Short atovaquone exposure in Plasmodium falciparum 3D7 trophozoites: selected metabolite levels

Purified trophozoite-stage Plasmodium falciparum 3D7 parasites inside human red blood cells were exposed to 10 nM atovaquone for 2.5 hours and compared with untreated parasites. Atovaquone inhibits the parasite mitochondrial cytochrome bc1 complex. This stops regeneration of the ubiquinone needed by dihydroorotate dehydrogenase, an essential step in the parasite's de novo pyrimidine synthesis. Metabolites were measured by targeted ion-pairing LC-MS in negative mode.

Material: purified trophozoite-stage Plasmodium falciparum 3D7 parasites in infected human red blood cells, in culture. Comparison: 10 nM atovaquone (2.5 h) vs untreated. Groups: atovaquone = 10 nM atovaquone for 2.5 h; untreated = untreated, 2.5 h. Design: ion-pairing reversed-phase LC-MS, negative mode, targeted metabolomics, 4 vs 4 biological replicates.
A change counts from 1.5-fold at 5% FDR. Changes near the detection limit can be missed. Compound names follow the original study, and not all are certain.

Of 7 compounds tested, 1 was higher and none lower in “atovaquone” than in “untreated”.

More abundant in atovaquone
Metabolite	Fold change	Consistent replicates	q
N-Carbamoylaspartic acid	42×	4/4	0.005

N-carbamoylaspartate, an intermediate upstream of dihydroorotate dehydrogenase, accumulates strongly. This fits a block in pyrimidine synthesis caused by loss of electron transport in the mitochondrion.